# CSTB, Cystatin B, Macaca fascicularis

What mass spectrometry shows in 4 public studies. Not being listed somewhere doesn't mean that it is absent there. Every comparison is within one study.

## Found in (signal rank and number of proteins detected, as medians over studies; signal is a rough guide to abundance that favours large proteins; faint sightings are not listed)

- spinal cord; rank 260 of 5200 (1 study)
- cerebral cortex; rank 280 of 5300 (1 study)
- liver; rank 630 of 4300 (1 study)
- sperm; rank 650 of 1500 (1 study)

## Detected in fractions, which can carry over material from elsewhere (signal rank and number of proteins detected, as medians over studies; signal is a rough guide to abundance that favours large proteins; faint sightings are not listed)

- cerebral cortex, synaptosomes; rank 870 of 7900 (1 study)